== ITGB1 (Integrin beta), Cavia porcellus ==

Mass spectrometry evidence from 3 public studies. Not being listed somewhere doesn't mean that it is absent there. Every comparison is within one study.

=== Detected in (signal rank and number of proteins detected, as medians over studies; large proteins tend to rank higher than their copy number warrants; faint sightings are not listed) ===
choroid  no. 220 of 6700 (1 study)
sclera  no. 240 of 6100 (1 study)
cochlea  no. 350 of 1300 (1 study)
retina  no. 1100 of 6600 (1 study)

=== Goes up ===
aortic constriction plus isoproterenol heart failure vs sham control — left ventricle free wall of guinea pig hearts — 1.3-fold (n=4)